## WDR62, WD repeat-containing protein 62 in Homo sapiens (entries 1 to 174 of 348)

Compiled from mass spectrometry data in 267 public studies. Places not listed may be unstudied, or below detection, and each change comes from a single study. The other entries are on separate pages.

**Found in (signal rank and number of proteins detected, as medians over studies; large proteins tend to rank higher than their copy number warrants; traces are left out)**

* testis  no. 240 of 5700 (1 study)
* LM2 cells  no. 900 of 7400 (1 study)
* D283 Med cells  no. 1100 of 9600 (1 study)
* trophectoderm-like cells  no. 1100 of 8600 (1 study)
* AGS cells  no. 1000 of 5300 (3 studies, 880 to 1300)
* OCI-Ly1 cells  no. 1600 of 7900 (1 study)
* SW1463 cells  no. 1800 of 8600 (1 study)
* HEK293 Flp-In cells  no. 1800 of 8400 (1 study)
* H1688 cells  no. 960 of 2200 (1 study)
* 1321N1 cells  no. 2200 of 11000 (1 study)
* K029A cells  no. 1800 of 6600 (1 study)
* HCCLM3 cells  no. 1700 of 5800 (1 study)
* H9 embryonic stem cells  no. 1700 of 4600 (1 study)
* U-87 MG cells  no. 2300 of 7900 (2 studies, 1500 to 3100)
* A549 cells (Homo sapiens with Simian adenovirus Y25 with Severe acute respiratory syndrome coronavirus 2)  no. 2100 of 6400 (1 study)
* SK-MEL-28 cells  no. 2900 of 11000 (1 study)
* KM12L4a cells  no. 2200 of 5600 (1 study)
* sperm  no. 2000 of 4500 (4 studies, 670 to 3000)
* BT-20 cells  no. 2600 of 8100 (1 study)
* RC-K8 cells  no. 2700 of 7800 (1 study)
* NALM-6 cells  no. 2700 of 8100 (1 study)
* Flp-In 293 cells  no. 2700 of 7700 (1 study)
* cervical squamous cell carcinoma cells  no. 2600 of 6300 (1 study)
* A549 cells (Homo sapiens with Influenza A virus)  no. 3100 of 8600 (3 studies, 1500 to 5000)
* LS180 cells  no. 3500 of 11000 (1 study)
* induced pluripotent stem cells  no. 3000 of 8000 (7 studies, 2200 to 3600)
* MIA PaCa-2 cells  no. 2700 of 6100 (6 studies, 740 to 3500)
* A549-ACE2 cells (Homo sapiens with Severe acute respiratory syndrome coronavirus 2)  no. 2800 of 6300 (1 study)
* A549-hACE2 cells (Homo sapiens with Severe acute respiratory syndrome coronavirus 2)  no. 2900 of 6700 (1 study)
* SCC13 cells  no. 2400 of 4400 (1 study)
* MM.1S cells  no. 3300 of 8300 (1 study)
* U937 cells  no. 3000 of 6800 (2 studies, 2500 to 3500)
* A549-ACE2 cells  no. 2900 of 6300 (1 study)
* MDA-MB-231 cells  no. 2900 of 6300 (14 studies, middle half 2000 to 3500)
* T-ALL cells  no. 3200 of 7500 (1 study)
* LS174T cells  no. 2900 of 6000 (1 study)
* HT-29 cells  no. 3600 of 9100 (3 studies, 2600 to 5700)
* A549 cells (Homo sapiens with Influenza B virus)  no. 2800 of 5300 (1 study)
* A549-hACE2 cells  no. 3100 of 6700 (1 study)
* A2780 cells  no. 3400 of 7600 (2 studies, 1700 to 5000)
* MDA-MB-231-LM2 cells  no. 2900 of 5600 (1 study)
* fibroblasts  no. 3300 of 7300 (1 study)
* MDA-MB-468 cells  no. 3200 of 6700 (3 studies, 3100 to 4400)
* HEK293 cells  no. 3300 of 7100 (18 studies, middle half 2700 to 4200)
* T-REx-293 cells  no. 3300 of 7100 (2 studies, 3000 to 3600)
* H4 cells  no. 2800 of 5100 (1 study)
* fibroblasts (Homo sapiens with Murine respirovirus)  no. 3400 of 7300 (1 study)
* Huh7 cells  no. 4000 of 9800 (3 studies, 3600 to 6800)
* NCI-H660 cells  no. 4000 of 9500 (1 study)
* PANC-1 cells  no. 3500 of 7200 (4 studies, 960 to 4000)
* iPSC-derived neurons  no. 3300 of 6300 (2 studies, 1300 to 5200)
* U1 cells (Homo sapiens with Human immunodeficiency virus 1)  no. 3300 of 6400 (1 study)
* A673 cells  no. 3300 of 6300 (1 study)
* embryonic stem cells  no. 4000 of 9300 (2 studies, 2800 to 5200)
* K562 cells  no. 3500 of 7100 (13 studies, middle half 2600 to 4600)
* HPAC cells  no. 3200 of 6100 (1 study)
* TEX cells  no. 3400 of 6800 (1 study)
* SW1990 cells  no. 3500 of 7000 (1 study)
* OVCAR-8 cells  no. 3400 of 6300 (2 studies, 3000 to 3800)
* cultured cancer cells  no. 3900 of 8300 (1 study)
* LX-2 cells  no. 3700 of 7300 (2 studies, 2800 to 4500)
* A549 cells  no. 3800 of 7700 (12 studies, middle half 3400 to 4300)
* T cells  no. 2900 of 4400 (1 study)
* BLM cells  no. 3900 of 7700 (1 study)
* H1299 cells  no. 3800 of 7500 (2 studies, 3000 to 4600)
* NCI-H2030 cells  no. 3900 of 7900 (1 study)
* Ewing sarcoma cells  no. 3800 of 7300 (1 study)
* SK-BR-3 cells  no. 3300 of 5600 (1 study)
* Panc 10.05 cells  no. 3300 of 5500 (1 study)
* naive pluripotent stem cells  no. 2900 of 4300 (1 study)
* embryoid bodies  no. 3800 of 7200 (1 study)
* MEL202 R625G-DEG cells  no. 4000 of 7900 (1 study)
* Huh7 cells (Homo sapiens with MERS coronavirus)  no. 3800 of 6900 (1 study)
* HL-60 cells  no. 3500 of 5900 (1 study)
* glioma stem cells  no. 3800 of 7000 (1 study)
* lymphoma cell lines  no. 4400 of 9100 (1 study)
* JJN-3 cells  no. 4200 of 8400 (1 study)
* HepG2 cells  no. 4200 of 8200 (3 studies, 3600 to 5600)
* NCI-H929 cells  no. 4300 of 8500 (1 study)
* HCT116 cells  no. 4400 of 9000 (3 studies, 1200 to 4800)
* Flp-In T-REx 293 cells  no. 4300 of 8300 (1 study)
* SK-MEL-2 cells  no. 4300 of 8000 (1 study)
* Jurkat cells  no. 4100 of 7500 (9 studies, middle half 2800 to 4600)
* U2OS cells  no. 4200 of 7700 (4 studies, 2900 to 5700)
* LPS141 cells  no. 4300 of 8200 (1 study)
* MFM223 and MDA-MB-231 cells  no. 4000 of 6900 (1 study)
* Hep3B2.1-7 cells  no. 4000 of 6600 (1 study)
* giant cell tumor of bone cells  no. 4100 of 7000 (1 study)
* HFFF2 cells (Homo sapiens with Human betaherpesvirus 5)  no. 4100 of 6800 (1 study)
* SUM159PT cells  no. 4000 of 6400 (2 studies, 3800 to 4100)
* Hs 578T cells  no. 3700 of 5500 (1 study)
* RKO cells  no. 4300 of 7200 (2 studies, 3700 to 4800)
* TIG-3 cells  no. 4100 of 6700 (1 study)
* Ishikawa cells  no. 4200 of 6800 (1 study)
* HFFF-TERT fibroblasts (Homo sapiens with Human betaherpesvirus 5)  no. 4500 of 7800 (1 study)
* PNT1A cells  no. 3700 of 5300 (1 study)
* UT-7 cells  no. 3900 of 5900 (1 study)
* HEK293T cells  no. 4300 of 7100 (17 studies, middle half 2600 to 4600)
* A375 cells  no. 4000 of 6200 (3 studies, 3100 to 4100)
* DU145 cells  no. 4000 of 6000 (1 study)
* Ramos cells  no. 4200 of 6700 (2 studies, 3800 to 4600)
* Merkel cell carcinoma xenograft tumor (Homo sapiens with Mus musculus)  no. 5300 of 11000 (1 study)
* glioblastoma cells  no. 4400 of 7200 (1 study)
* osteosarcoma cells  no. 4300 of 7100 (1 study)
* NB1 cells  no. 4200 of 6700 (1 study)
* HAP1 cells  no. 4500 of 7600 (3 studies, 4300 to 4800)
* stem cell-derived cerebral organoids  no. 3900 of 5600 (1 study)
* THP-1 cells  no. 4000 of 6100 (3 studies, 3000 to 4100)
* GAMG cells  no. 4400 of 7400 (1 study)
* SK-MEL-147 cells  no. 4600 of 8000 (1 study)
* KG-1a cells  no. 4000 of 6000 (1 study)
* T24 cells  no. 3900 of 5700 (1 study)
* SaOS-2 cells  no. 4400 of 7000 (1 study)
* MCF10A cells  no. 3900 of 5600 (1 study)
* HUVEC-CS cells  no. 4100 of 5900 (1 study)
* SNU-423 cells  no. 4400 of 6600 (1 study)
* iPSC-derived cardiomyocytes  no. 5800 of 11000 (1 study)
* H460 cells  no. 4500 of 6500 (1 study)
* AsPC-1 cells  no. 4500 of 6700 (1 study)
* BT-549 cells  no. 4800 of 7500 (1 study)
* SW480 cells  no. 5200 of 8500 (3 studies, 3400 to 5400)
* HT-1080 cells  no. 5200 of 8500 (2 studies)
* cancer cell lines  no. 4600 of 6600 (1 study)
* SEM cells  no. 5100 of 8100 (1 study)
* WM239A cells  no. 4800 of 7200 (1 study)
* GP2d cells  no. 4700 of 6700 (1 study)
* foreskin fibroblasts  no. 4900 of 7200 (1 study)
* placenta barrier model  no. 4900 of 7000 (1 study)
* MD55A3 cells  no. 5100 of 7700 (1 study)
* bone marrow mesenchymal stem cells  no. 4900 of 7100 (1 study)
* DLD-1 cells  no. 5300 of 8100 (2 studies, 4200 to 6300)
* osteoblasts  no. 4900 of 7100 (1 study)
* Calu-3 cells (Homo sapiens with Severe acute respiratory syndrome coronavirus 2)  no. 5100 of 7400 (1 study)
* SNU-C5 cells  no. 5300 of 8000 (1 study)
* LS1034 cells  no. 5300 of 7900 (1 study)
* HaCaT cells  no. 5400 of 8400 (1 study)
* cholangiocytes  no. 5200 of 7500 (1 study)
* SW620 cells  no. 5400 of 7900 (1 study)
* NCI-H1975 cells  no. 5400 of 7900 (1 study)
* OPM-2 cells  no. 5500 of 8100 (1 study)
* SNU-C5 cells (Homo sapiens with Escherichia coli)  no. 6000 of 9100 (1 study)
* COR-L24 cells  no. 5900 of 8500 (1 study)
* SH-SY5Y cells  no. 6300 of 9400 (1 study)

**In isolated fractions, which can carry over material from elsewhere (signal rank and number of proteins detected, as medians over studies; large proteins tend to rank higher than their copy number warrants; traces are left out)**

* H1299 cells, nuclear inclusions  no. 750 of 3300 (1 study)

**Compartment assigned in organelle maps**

* cytosol  U2OS cells
* microtubule cytoskeleton  HEK293 cells
* cytosol, including cytoskeleton  MCF7 cells

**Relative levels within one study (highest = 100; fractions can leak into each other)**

* BT-20 cells 100, MDA-MB-157 cells 100, HCC1143 cells 81, HCC38 cells 69, down to MCF7 cells 31
* induced pluripotent stem cells 100, embryoid bodies 64, foreskin fibroblasts 38
* BLM cells 100, NCI-H2030 cells 98, SK-MEL-2 cells 85, LPS141 cells 83, down to A431 cells 34
* PANC-1 cells 100, HPAC cells 91, SW1990 cells 81, Panc 10.05 cells 77, down to AsPC-1 cells 39

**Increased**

* thalidomide-degrader-resistant vs parental — human A1847 ovarian cancer cells — 1.7-fold (n=4)
* EBV infection (4 days) vs uninfected — primary B cells isolated from human peripheral blood and cultured — 7.4-fold (n=3)
* EBV infection (7 days) vs uninfected — primary B cells isolated from human peripheral blood and cultured — 7.3-fold (n=3)
* EBV infection (14 days) vs uninfected — primary B cells isolated from human peripheral blood and cultured — 5.9-fold (n=3)
* EBV infection (28 days) vs uninfected — primary B cells isolated from human peripheral blood and cultured — 5.6-fold (n=3)
* SARS-CoV-2 infection (24 h) vs mock — human Calu-3 cells — 1.3-fold (n=3)
* BRG1 knockout after 8 months vs early time point — human HCT116 colorectal cancer cells — 1.4-fold (n=2)
* AIFM1 knockout vs wild type — AIFM1 complex size-exclusion fractions (100-200 kDa) of lysates from human HEK293T cells — quantified only in AIFM1 KO (n=4)
* iPSC 201B7 vs parental dermal fibroblasts — human induced pluripotent stem cells 201B7 vs human dermal fibroblasts HDF1388 in culture — quantified only in iPSC (n=3)
* passage 0 vs day 17 of differentiation — human induced pluripotent stem cells differentiated into keratinocytes in culture — 2.2-fold (n=5)
* ALKAL2 (24 h) vs untreated — human NB1 neuroblastoma cells — 1.5-fold (n=2)
* 500 nM decitabine vs untreated — human SKOV3-IP1 ovarian cancer cells — 1.9-fold (n=3)

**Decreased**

* gemcitabine (20 nM, 24 h) vs untreated — human A375 melanoma cells — 1.5-fold (n=3)
* vemurafenib (24 h) vs untreated — human A375 melanoma cells — 1.8-fold (n=3)
* BRAF-inhibitor-resistant A375R vs parental A375, both DMSO-treated — BRAF-inhibitor-resistant human A375R melanoma cells selected with PLX4032 vs human A375 melanoma cells — 1.5-fold (n=4)
* NS1 G184R vs NS1 G184 virus (dsRNA-binding mutant, F103/M106 background) — human A549 cells — quantified only in dsRBD mutant FM G184 (n=6)
* bleomycin (60 ug/mL, 72 h) vs DMSO control — human A549 lung adenocarcinoma cells — 2.5-fold (n=5)
* tubercidin vs DMSO, SARS-CoV infected — human A549-ACE2 cells — 1.6-fold (n=4)
* tubercidin vs DMSO, SARS-CoV-2 infected — human A549-ACE2 cells — 1.6-fold (n=4)
* doxycycline-induced EWSR1-FLI1 knockdown vs untreated — human A673 Ewing sarcoma cells with doxycycline-inducible EWSR1-FLI1 shRNA — 3.2-fold (n=3)
* cortical organoids (IDMA medium) vs undifferentiated iPSCs — 10-week cortical organoids differentiated from human induced pluripotent stem cells vs human induced pluripotent stem cells (UCLiOO017-A-1 line) — quantified only in iPSC (n=3)
* Torin vs DMSO — cultured human cells (FamB set) — 1.4-fold (n=4)
* embryoid bodies vs iPSCs — embryoid bodies differentiated from human hi12 iPSCs vs human hi12 induced pluripotent stem cells — 1.5-fold (n=3)